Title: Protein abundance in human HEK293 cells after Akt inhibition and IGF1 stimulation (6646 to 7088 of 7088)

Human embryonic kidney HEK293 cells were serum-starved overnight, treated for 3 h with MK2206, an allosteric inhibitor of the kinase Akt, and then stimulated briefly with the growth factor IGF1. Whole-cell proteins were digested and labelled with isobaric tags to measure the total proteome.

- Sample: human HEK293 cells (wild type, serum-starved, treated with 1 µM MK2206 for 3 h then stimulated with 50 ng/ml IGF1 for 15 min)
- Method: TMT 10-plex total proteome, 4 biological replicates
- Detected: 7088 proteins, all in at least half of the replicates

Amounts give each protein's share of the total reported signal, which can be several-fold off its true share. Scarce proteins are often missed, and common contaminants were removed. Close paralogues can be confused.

gene_name,name,abundance (ppm)
PNMA8A,Paraneoplastic antigen-like protein 8A,5.6
TRIAP1,TP53-regulated inhibitor of apoptosis 1,5.6
P3H2,Prolyl 3-hydroxylase 2,5.6
LRRC8E,Volume-regulated anion channel subunit LRRC8E,5.6
SVBP,Small vasohibin-binding protein,5.6
PANX1,Pannexin-1,5.6
DPY19L1,Protein C-mannosyl-transferase DPY19L1,5.6
DCLK2,Serine/threonine-protein kinase DCLK2,5.6
RASEF,Ras and EF-hand domain-containing protein,5.6
ZNF7,Zinc finger protein 7,5.6
MANBA,Beta-mannosidase,5.6
KLF8,Krueppel-like factor 8,5.6
C1orf43,Protein C1orf43,5.6
MEX3D,RNA-binding protein MEX3D,5.6
SNX14,Sorting nexin-14,5.5
CNKSR3,Connector enhancer of kinase suppressor of ras 3,5.5
CEP57L1,Centrosomal protein CEP57L1,5.5
HEY1,Hairy/enhancer-of-split related with YRPW motif protein 1,5.5
CNOT6,CCR4-NOT transcription complex subunit 6,5.5
AGPAT2,1-acyl-sn-glycerol-3-phosphate acyltransferase beta,5.5
ZER1,Protein zer-1 homolog,5.5
FANCA,Fanconi anemia group A protein,5.5
NARF,Nuclear prelamin A recognition factor,5.5
KHK,Ketohexokinase,5.5
VEZT,Vezatin,5.5
PDSS1,All trans-polyprenyl-diphosphate synthase PDSS1,5.5
PITPNM1,Membrane-associated phosphatidylinositol transfer protein 1,5.5
LONP2,"Lon protease homolog 2, peroxisomal",5.5
FBXO42,F-box only protein 42,5.5
ZIC2,Zinc finger protein ZIC 2,5.5
CLN8,Protein CLN8,5.5
YAP1,Transcriptional coactivator YAP1,5.5
ODF2,Outer dense fiber protein 2,5.4
MAP9,Microtubule-associated protein 9,5.4
SPAG1,Sperm-associated antigen 1,5.4
CLMN,Calmin,5.4
MZT1,Mitotic-spindle organizing protein 1,5.4
USP45,Ubiquitin carboxyl-terminal hydrolase 45,5.4
NCEH1,Neutral cholesterol ester hydrolase 1,5.4
GID8,Glucose-induced degradation protein 8 homolog,5.4
SMURF2,E3 ubiquitin-protein ligase SMURF2,5.4
KLHDC4,Kelch domain-containing protein 4,5.4
STK11,Serine/threonine-protein kinase STK11,5.4
DIPK1A,Divergent protein kinase domain 1A,5.4
LYSMD3,LysM and putative peptidoglycan-binding domain-containing protein 3,5.3
RNASEL,2-5A-dependent ribonuclease,5.3
ITGA6,Integrin alpha-6,5.3
CAMKV,CaM kinase-like vesicle-associated protein,5.3
KAZN,Kazrin,5.3
E2F1,Transcription factor E2F1,5.3
RIC8B,Chaperone Ric-8B,5.3
ASL,Argininosuccinate lyase,5.3
NEIL2,Endonuclease 8-like 2,5.3
PTPN18,Tyrosine-protein phosphatase non-receptor type 18,5.3
UBE2W,Ubiquitin-conjugating enzyme E2 W,5.3
SNRNP35,U11/U12 small nuclear ribonucleoprotein 35 kDa protein,5.3
CCDC88C,Protein Daple,5.3
ARHGAP39,Rho GTPase-activating protein 39,5.3
RSPRY1,RING finger and SPRY domain-containing protein 1,5.3
TCEA2,Transcription elongation factor A protein 2,5.3
TANC2,Protein TANC2,5.2
ZNF746/ZNF783,Zinc finger protein 746,5.2
EPC1,Enhancer of polycomb homolog 1,5.2
LRRC14,Leucine-rich repeat-containing protein 14,5.2
SNX11,Sorting nexin-11,5.2
RETREG2,Reticulophagy regulator 2,5.2
STARD3NL,STARD3 N-terminal-like protein,5.2
CCNL2,Cyclin-L2,5.2
CCDC125,Coiled-coil domain-containing protein 125,5.2
NBEAL1,Neurobeachin-like protein 1,5.2
NACAD,NAC-alpha domain-containing protein 1,5.2
BAD,Bcl2-associated agonist of cell death,5.2
WNT5A/WNT5B,Protein Wnt-5a,5.2
ABTB2,Ankyrin repeat and BTB/POZ domain-containing protein 2,5.1
MTMR8,"Phosphatidylinositol-3,5-bisphosphate 3-phosphatase MTMR8",5.1
POLH,DNA polymerase eta,5.1
PBLD,Phenazine biosynthesis-like domain-containing protein,5.1
BTG3,Protein BTG3,5.1
FBXL12,F-box/LRR-repeat protein 12,5
MINDY2,Ubiquitin carboxyl-terminal hydrolase MINDY-2,5
TSPAN15,Tetraspanin-15,5
RANBP17,Ran-binding protein 17,5
SLC1A4,Neutral amino acid transporter A,5
ZNF335,Zinc finger protein 335,5
ATXN7,Ataxin-7,5
NQO2,Ribosyldihydronicotinamide dehydrogenase [quinone],5
POLK,DNA polymerase kappa,5
TRAM2,Translocating chain-associated membrane protein 2,5
NECTIN3,Nectin-3,4.9
HYI,Putative hydroxypyruvate isomerase,4.9
CDC42BPG,Serine/threonine-protein kinase MRCK gamma,4.9
LIAS,"Lipoyl synthase, mitochondrial",4.9
HLA-B,"HLA class I histocompatibility antigen, B alpha chain",4.9
MOCS1,Molybdenum cofactor biosynthesis protein 1,4.9
CBLB,E3 ubiquitin-protein ligase CBL-B,4.9
HMGCR,3-hydroxy-3-methylglutaryl-coenzyme A reductase,4.9
EPHA4,Ephrin type-A receptor 4,4.9
ISL2,Insulin gene enhancer protein ISL-2,4.8
ZNF286B,Putative zinc finger protein 286B,4.8
PITX1,Pituitary homeobox 1,4.8
NTN1,Netrin-1,4.8
GDAP2,Ganglioside-induced differentiation-associated protein 2,4.8
KIAA1191,Putative monooxygenase p33MONOX,4.8
OGFRL1,Opioid growth factor receptor-like protein 1,4.8
FAM161A,Protein FAM161A,4.8
STK35,Serine/threonine-protein kinase 35,4.8
TBC1D9,TBC1 domain family member 9,4.8
FZD6,Frizzled-6,4.8
SLC26A6,Solute carrier family 26 member 6,4.8
CCDC186,Coiled-coil domain-containing protein 186,4.8
TCEANC2,Transcription elongation factor A N-terminal and central domain-containing protein 2,4.8
ATP11B,Phospholipid-transporting ATPase IF,4.8
ELK1,ETS domain-containing protein Elk-1,4.8
ADGRL3,Adhesion G protein-coupled receptor L3,4.8
LETMD1,LETM1 domain-containing protein 1,4.7
GALNT6/GALNT3,Polypeptide N-acetylgalactosaminyltransferase 6,4.7
RNASEH1,Ribonuclease H1,4.7
CHFR,E3 ubiquitin-protein ligase CHFR,4.7
KCTD18,BTB/POZ domain-containing protein KCTD18,4.7
TMEM94,Transmembrane protein 94,4.7
DAPK3,Death-associated protein kinase 3,4.7
ZC3H10,Zinc finger CCCH domain-containing protein 10,4.7
CHPF2,Chondroitin sulfate glucuronyltransferase,4.7
OSBPL5,Oxysterol-binding protein-related protein 5,4.7
TIGD2,Tigger transposable element-derived protein 2,4.7
POLR3G,DNA-directed RNA polymerase III subunit RPC7,4.6
CCDC144CP,Putative coiled-coil domain-containing protein 144C,4.6
B3GALT6,"Beta-1,3-galactosyltransferase 6",4.6
SIPA1L3,Signal-induced proliferation-associated 1-like protein 3,4.6
AGTRAP,Type-1 angiotensin II receptor-associated protein,4.6
CINP,Cyclin-dependent kinase 2-interacting protein,4.6
PSEN2,Presenilin-2,4.6
C5orf22,UPF0489 protein C5orf22,4.6
ATG101,Autophagy-related protein 101,4.5
ZNF324,Zinc finger protein 324A,4.5
YAE1,Protein YAE1 homolog,4.5
CELSR2,Cadherin EGF LAG seven-pass G-type receptor 2,4.5
KIF18A,Kinesin-like protein KIF18A,4.5
WDR20,WD repeat-containing protein 20,4.5
NUDT15,Nucleotide triphosphate diphosphatase NUDT15,4.5
GATAD1,GATA zinc finger domain-containing protein 1,4.5
POLI,DNA polymerase iota,4.5
MINDY1,Ubiquitin carboxyl-terminal hydrolase MINDY-1,4.4
LMCD1,LIM and cysteine-rich domains protein 1,4.4
ZKSCAN4,Zinc finger protein with KRAB and SCAN domains 4,4.4
FAM200C,Protein FAM200C,4.4
DAB2,Disabled homolog 2,4.4
DECR2,"Peroxisomal 2,4-dienoyl-CoA reductase [(3E)-enoyl-CoA-producing]",4.4
ZNF446,Zinc finger protein 446,4.4
ZBTB39,Zinc finger and BTB domain-containing protein 39,4.4
KIAA0586,Protein TALPID3,4.4
ANKRD26,Ankyrin repeat domain-containing protein 26,4.4
FIRRM,FIGNL1-interacting regulator of recombination and mitosis,4.4
ATG4A,Cysteine protease ATG4A,4.3
TMOD2,Tropomodulin-2,4.3
FAM107B,Protein FAM107B,4.3
RBAK,RB-associated KRAB zinc finger protein,4.3
NDEL1,Nuclear distribution protein nudE-like 1,4.3
POMT1,Protein O-mannosyl-transferase 1,4.3
COMMD1,COMM domain-containing protein 1,4.3
EEF1AKMT2,EEF1A lysine methyltransferase 2,4.3
REV3L,DNA polymerase zeta catalytic subunit,4.3
UPP1,Uridine phosphorylase 1,4.3
HABP4,Intracellular hyaluronan-binding protein 4,4.3
PLEKHO1,Pleckstrin homology domain-containing family O member 1,4.3
PPIP5K1,Inositol hexakisphosphate and diphosphoinositol-pentakisphosphate kinase 1,4.3
KLHDC3,Kelch domain-containing protein 3,4.3
ANTXR2,Anthrax toxin receptor 2,4.2
JMJD4,2-oxoglutarate and iron-dependent oxygenase JMJD4,4.2
MTFMT,"Methionyl-tRNA formyltransferase, mitochondrial",4.2
TCF3,Transcription factor E2-alpha,4.2
MYNN,Myoneurin,4.2
ATF6B,Cyclic AMP-dependent transcription factor ATF-6 beta,4.2
CCDC18,Coiled-coil domain-containing protein 18,4.2
RPGRIP1L,Protein fantom,4.2
ZNF777,Zinc finger protein 777,4.2
MTCL1,Microtubule cross-linking factor 1,4.2
PIGG,"GPI ethanolamine phosphate transferase 2, catalytic subunit",4.2
DEPDC1B,DEP domain-containing protein 1B,4.2
PRKAR1B,cAMP-dependent protein kinase type I-beta regulatory subunit,4.2
ALKBH1,Nucleic acid dioxygenase ALKBH1,4.2
MTFR2,Mitochondrial fission regulator 2,4.2
AP1S2,AP-1 complex subunit sigma-2,4.1
SHCBP1,SHC SH2 domain-binding protein 1,4.1
SLC30A5,Proton-coupled zinc antiporter SLC30A5,4.1
SECISBP2L,Selenocysteine insertion sequence-binding protein 2-like,4.1
CYHR1,Cysteine and histidine-rich protein 1,4.1
ATP5PF,"ATP synthase peripheral stalk subunit F6, mitochondrial",4.1
RNF187,E3 ubiquitin-protein ligase RNF187,4.1
LPCAT4,Lysophospholipid acyltransferase LPCAT4,4.1
DHX32,Putative pre-mRNA-splicing factor ATP-dependent RNA helicase DHX32,4.1
RBM4B,RNA-binding protein 4B,4.1
OAS2,2'-5'-oligoadenylate synthase 2,4.1
NADSYN1,Glutamine-dependent NAD(+) synthetase,4.1
TEDC2,Tubulin epsilon and delta complex protein 2,4.1
BTBD1,BTB/POZ domain-containing protein 1,4
ZFHX3,Zinc finger homeobox protein 3,4
SH3BP5L,SH3 domain-binding protein 5-like,4
BCL2L1/BCL2,Bcl-2-like protein 1,4
TINF2,TERF1-interacting nuclear factor 2,4
TBC1D31,TBC1 domain family member 31,4
CDCA4,Cell division cycle-associated protein 4,4
CNRIP1,CB1 cannabinoid receptor-interacting protein 1,3.9
ASNSD1,Asparagine synthetase domain-containing protein 1,3.9
CENPT,Centromere protein T,3.9
GNAO1,Guanine nucleotide-binding protein G(o) subunit alpha,3.9
RAD51B,DNA repair protein RAD51 homolog 2,3.9
NOS1AP,Carboxyl-terminal PDZ ligand of neuronal nitric oxide synthase protein,3.9
PDE5A,"cGMP-specific 3',5'-cyclic phosphodiesterase",3.9
LRRC4B,Leucine-rich repeat-containing protein 4B,3.9
SESN3,Sestrin-3,3.9
TUSC1,Tumor suppressor candidate gene 1 protein,3.9
DEPDC7,DEP domain-containing protein 7,3.9
MAST3,Microtubule-associated serine/threonine-protein kinase 3,3.9
REEP6,Receptor expression-enhancing protein 6,3.8
ZNF692,Zinc finger protein 692,3.8
NBEA,Neurobeachin,3.8
DNAJC30,"DnaJ homolog subfamily C member 30, mitochondrial",3.8
UNC93B1,Protein unc-93 homolog B1,3.8
KATNBL1,KATNB1-like protein 1,3.8
POU3F2,"POU domain, class 3, transcription factor 2",3.8
ARHGEF17,Rho guanine nucleotide exchange factor 17,3.8
SESTD1,SEC14 domain and spectrin repeat-containing protein 1,3.8
MICAL1,[F-actin]-monooxygenase MICAL1,3.8
TPGS1,Tubulin polyglutamylase complex subunit 1,3.8
NID1,Nidogen-1,3.7
LRRC8D,Volume-regulated anion channel subunit LRRC8D,3.7
KLHL15,Kelch-like protein 15,3.7
NDOR1,NADPH-dependent diflavin oxidoreductase 1,3.7
VPS13B,Intermembrane lipid transfer protein VPS13B,3.7
DHRS11,Dehydrogenase/reductase SDR family member 11,3.7
GATA6,Transcription factor GATA-6,3.7
DPY19L4,Probable C-mannosyltransferase DPY19L4,3.7
ZFAND5,AN1-type zinc finger protein 5,3.7
MFSD5,Molybdate-anion transporter,3.7
HMBOX1,Homeobox-containing protein 1,3.6
FLRT2,Leucine-rich repeat transmembrane protein FLRT2,3.6
ATP8A1,Phospholipid-transporting ATPase IA,3.6
FHIP1B,FHF complex subunit HOOK-interacting protein 1B,3.6
POLR2M,DNA-directed RNA polymerase II subunit GRINL1A,3.6
MLF1,Myeloid leukemia factor 1,3.6
EVI5L,EVI5-like protein,3.6
GLT8D1,Glycosyltransferase 8 domain-containing protein 1,3.6
UBXN2B,UBX domain-containing protein 2B,3.6
COQ2,"4-hydroxybenzoate polyprenyltransferase, mitochondrial",3.5
PMF1,Polyamine-modulated factor 1,3.5
TTPAL,Alpha-tocopherol transfer protein-like,3.5
MTM1,Myotubularin,3.5
CRAMP1,Protein cramped-like,3.5
NHS,Actin remodeling regulator NHS,3.5
PAM,Peptidyl-glycine alpha-amidating monooxygenase,3.5
GNAZ,Guanine nucleotide-binding protein G(z) subunit alpha,3.5
SIMC1,SUMO-interacting motif-containing protein 1,3.5
AXIN1,Axin-1,3.5
R3HDM1,R3H domain-containing protein 1,3.5
ZNF646,Zinc finger protein 646,3.5
FBXL8,F-box/LRR-repeat protein 8,3.4
SH3BGRL2,SH3 domain-binding glutamic acid-rich-like protein 2,3.4
GATA2/GATA1,Endothelial transcription factor GATA-2,3.4
TMEM115,Transmembrane protein 115,3.4
SNX15,Sorting nexin-15,3.4
FANCG,Fanconi anemia group G protein,3.4
TGFBR3,Transforming growth factor beta receptor type 3,3.4
TNRC6C,Trinucleotide repeat-containing gene 6C protein,3.4
ZNF654,Zinc finger protein 654,3.4
FZD3,Frizzled-3,3.3
AMD1,S-adenosylmethionine decarboxylase proenzyme,3.3
ALMS1,Centrosome-associated protein ALMS1,3.3
KMT5B,Histone-lysine N-methyltransferase KMT5B,3.3
GNPTAB,N-acetylglucosamine-1-phosphotransferase subunits alpha/beta,3.3
GATA4,Transcription factor GATA-4,3.3
TRAF4,TNF receptor-associated factor 4,3.3
ARID3B,AT-rich interactive domain-containing protein 3B,3.3
LDHC,L-lactate dehydrogenase C chain,3.3
TRIM36,E3 ubiquitin-protein ligase TRIM36,3.3
FOXD2,Forkhead box protein D2,3.2
ARHGEF40,Rho guanine nucleotide exchange factor 40,3.2
ZBTB41,Zinc finger and BTB domain-containing protein 41,3.2
HELB,DNA helicase B,3.2
ZDHHC6,Palmitoyltransferase ZDHHC6,3.2
KIZ,Centrosomal protein kizuna,3.2
ACD,Adrenocortical dysplasia protein homolog,3.1
HDAC4,Histone deacetylase 4,3.1
TECPR1,Tectonin beta-propeller repeat-containing protein 1,3.1
TRMO,tRNA (adenine(37)-N6)-methyltransferase,3.1
ANKRD46,Ankyrin repeat domain-containing protein 46,3.1
NOTCH3,Neurogenic locus notch homolog protein 3,3.1
SLC9A1,Sodium/hydrogen exchanger 1,3.1
SCMH1,Polycomb protein SCMH1,3.1
PRPF40B,Pre-mRNA-processing factor 40 homolog B,3
ARSA,Arylsulfatase A,3
AASDH,Beta-alanine-activating enzyme,3
CARD10,Caspase recruitment domain-containing protein 10,3
GNA12,Guanine nucleotide-binding protein subunit alpha-12,3
UBXN2A,UBX domain-containing protein 2A,3
TAF1D,TATA box-binding protein-associated factor RNA polymerase I subunit D,3
MEGF8,Multiple epidermal growth factor-like domains protein 8,3
EVL,Ena/VASP-like protein,3
JCAD,Junctional cadherin 5-associated protein,3
FOXP2,Forkhead box protein P2,3
IVNS1ABP,Influenza virus NS1A-binding protein,3
ATRN,Attractin,3
KLHL13,Kelch-like protein 13,2.9
TMEM131,Transmembrane protein 131,2.9
NACC2,Nucleus accumbens-associated protein 2,2.9
CEP120,Centrosomal protein of 120 kDa,2.9
RTN4RL2,Reticulon-4 receptor-like 2,2.9
DBF4,Protein DBF4 homolog A,2.9
ZNF185,Zinc finger protein 185,2.9
BICD1,Protein bicaudal D homolog 1,2.9
SLC9B2,Sodium/hydrogen exchanger 9B2,2.9
RNF149,E3 ubiquitin-protein ligase RNF149,2.9
FBXL17,F-box/LRR-repeat protein 17,2.9
ZMAT5,Zinc finger matrin-type protein 5,2.8
DTWD2,tRNA-uridine aminocarboxypropyltransferase 2,2.8
DOP1B,Protein DOP1B,2.8
BCL2L11,Bcl-2-like protein 11,2.8
ATP23,Mitochondrial inner membrane protease ATP23 homolog,2.8
ZNF616,Zinc finger protein 616,2.7
RNF10,E3 ubiquitin-protein ligase RNF10,2.7
ZNF414,Zinc finger protein 414,2.7
POMT2,Protein O-mannosyl-transferase 2,2.7
AMOT,Angiomotin,2.7
CNNM2,Metal transporter CNNM2,2.6
MAP2K5,Dual specificity mitogen-activated protein kinase kinase 5,2.6
ABHD17A,Alpha/beta hydrolase domain-containing protein 17A,2.6
ARHGEF16,Rho guanine nucleotide exchange factor 16,2.6
TMEM104,Transmembrane protein 104,2.6
CEP162,Centrosomal protein of 162 kDa,2.6
KMT2E,Inactive histone-lysine N-methyltransferase 2E,2.6
UVSSA,UV-stimulated scaffold protein A,2.6
EBAG9,Receptor-binding cancer antigen expressed on SiSo cells,2.5
MECOM,Histone-lysine N-methyltransferase MECOM,2.5
ZNF398,Zinc finger protein 398,2.5
ZNF282,Zinc finger protein 282,2.5
ARHGAP22,Rho GTPase-activating protein 22,2.5
SCHIP1,Schwannomin-interacting protein 1,2.5
FAM98C,Protein FAM98C,2.5
PPP1R14C,Protein phosphatase 1 regulatory subunit 14C,2.5
TMEM135,Transmembrane protein 135,2.5
SUPT3H,Transcription initiation protein SPT3 homolog,2.4
PTPRU,Receptor-type tyrosine-protein phosphatase U,2.4
LRP11,Low-density lipoprotein receptor-related protein 11,2.4
CNTROB,Centrobin,2.4
ZFAND2B,AN1-type zinc finger protein 2B,2.4
PICK1,PRKCA-binding protein,2.4
ACYP2,Acylphosphatase-2,2.4
PABIR2,PABIR family member 2,2.4
EFCAB7,EF-hand calcium-binding domain-containing protein 7,2.4
ABHD17B,Alpha/beta hydrolase domain-containing protein 17B,2.4
PRKAB2,5'-AMP-activated protein kinase subunit beta-2,2.4
CHD6,Chromodomain-helicase-DNA-binding protein 6,2.4
DNHD1,Dynein heavy chain domain-containing protein 1,2.3
TCAIM,"T-cell activation inhibitor, mitochondrial",2.3
ZHX3,Zinc fingers and homeoboxes protein 3,2.3
ZNF239,Zinc finger protein 239,2.3
MAN2B2,Epididymis-specific alpha-mannosidase,2.3
NFKBIL1,NF-kappa-B inhibitor-like protein 1,2.3
SH3BP5,SH3 domain-binding protein 5,2.3
NAB1,NGFI-A-binding protein 1,2.2
APPBP2,Amyloid protein-binding protein 2,2.2
E2F7,Transcription factor E2F7,2.2
ZNF277,Zinc finger protein 277,2.2
NEDD4L,E3 ubiquitin-protein ligase NEDD4-like,2.2
BLOC1S2,Biogenesis of lysosome-related organelles complex 1 subunit 2,2.2
MRTFA,Myocardin-related transcription factor A,2.2
KLHL26,Kelch-like protein 26,2.2
FAM3A,Protein FAM3A,2.2
SLC7A6OS,Probable RNA polymerase II nuclear localization protein SLC7A6OS,2.2
AHR,Aryl hydrocarbon receptor,2.2
ASXL1,Polycomb group protein ASXL1,2.2
PIGX,"GPI alpha-1,4-mannosyltransferase I, stabilizing subunit",2.1
MON1B,Vacuolar fusion protein MON1 homolog B,2.1
KRBA1,Protein KRBA1,2.1
NBEAL2,Neurobeachin-like protein 2,2.1
EFNB3,Ephrin-B3,2.1
CPNE7,Copine-7,2.1
PDLIM4,PDZ and LIM domain protein 4,2.1
NGRN,Neugrin,2
AIRIM,AFG2-interacting ribosome maturation factor,2
TET2,Methylcytosine dioxygenase TET2,2
WIPF1,WAS/WASL-interacting protein family member 1,2
TTC3,E3 ubiquitin-protein ligase TTC3,1.9
JARID2,Protein Jumonji,1.9
CENATAC,Centrosomal AT-AC splicing factor,1.9
MED7,Mediator of RNA polymerase II transcription subunit 7,1.9
WWC3,Protein WWC3,1.9
DPF3,Zinc finger protein DPF3,1.9
PHLPP1,PH domain leucine-rich repeat-containing protein phosphatase 1,1.9
MFGE8,Lactadherin,1.8
CHCHD10,"Coiled-coil-helix-coiled-coil-helix domain-containing protein 10, mitochondrial",1.8
POLL,DNA polymerase lambda,1.8
OGFOD2,2-oxoglutarate and iron-dependent oxygenase domain-containing protein 2,1.8
PARP12,Protein mono-ADP-ribosyltransferase PARP12,1.8
GCNT1,"Beta-1,3-galactosyl-O-glycosyl-glycoprotein beta-1,6-N-acetylglucosaminyltransferase",1.8
ABCC5,ATP-binding cassette sub-family C member 5,1.8
VANGL1,Vang-like protein 1,1.7
CEP68,Centrosomal protein of 68 kDa,1.7
SLC12A7,Solute carrier family 12 member 7,1.7
PCLO,Protein piccolo,1.7
CILP2,Cartilage intermediate layer protein 2,1.7
VAMP4,Vesicle-associated membrane protein 4,1.6
USP20,Ubiquitin carboxyl-terminal hydrolase 20,1.6
PRELID3B,PRELI domain containing protein 3B,1.6
ENPP1,Ectonucleotide pyrophosphatase/phosphodiesterase family member 1,1.6
METTL18,Histidine protein methyltransferase 1 homolog,1.6
ACTR3B,Actin-related protein 3B,1.5
RMDN2,Regulator of microtubule dynamics protein 2,1.5
UBXN8,UBX domain-containing protein 8,1.5
AEBP2,Zinc finger protein AEBP2,1.5
BACH2,Transcription regulator protein BACH2,1.5
ITM2C,Integral membrane protein 2C,1.5
PHYHD1,Phytanoyl-CoA dioxygenase domain-containing protein 1,1.5
PRR14,Proline-rich protein 14,1.5
CLUAP1,Clusterin-associated protein 1,1.4
GNG4,Guanine nucleotide-binding protein G(I)/G(S)/G(O) subunit gamma-4,1.4
BRPF3,Bromodomain and PHD finger-containing protein 3,1.3
SPATA13,Spermatogenesis-associated protein 13,1.3
BRCA2,Breast cancer type 2 susceptibility protein,1.3
SHKBP1,SH3KBP1-binding protein 1,1.3
GOLM2,Protein GOLM2,1.3
FBXW2,F-box/WD repeat-containing protein 2,1.3
CTTNBP2,Cortactin-binding protein 2,1.3
PGS1,"CDP-diacylglycerol--glycerol-3-phosphate 3-phosphatidyltransferase, mitochondrial",1.2
TUBD1,Tubulin delta chain,1.2
BCORL1,BCL-6 corepressor-like protein 1,1.2
GJA1,Gap junction alpha-1 protein,1.2
NFATC3,"Nuclear factor of activated T-cells, cytoplasmic 3",1.2
DCAF15,DDB1- and CUL4-associated factor 15,1.2
PIP5K1C,Phosphatidylinositol 4-phosphate 5-kinase type-1 gamma,1.2
GSDME,Gasdermin-E,1.1
ARHGAP26,Rho GTPase-activating protein 26,1.1
BRSK2,Serine/threonine-protein kinase BRSK2,1.1
EHBP1L1,EH domain-binding protein 1-like protein 1,1
BRWD3,Bromodomain and WD repeat-containing protein 3,1
TSPAN7,Tetraspanin-7,1
SPRYD3,SPRY domain-containing protein 3,0.94
GGACT,Gamma-glutamylaminecyclotransferase,0.92
NATD1,Protein NATD1,0.9
TMEM175,Endosomal/lysosomal proton channel TMEM175,0.75
CDC26,Anaphase-promoting complex subunit CDC26,0.63
MVB12B,Multivesicular body subunit 12B,0.57
USP40,Ubiquitin carboxyl-terminal hydrolase 40,0.43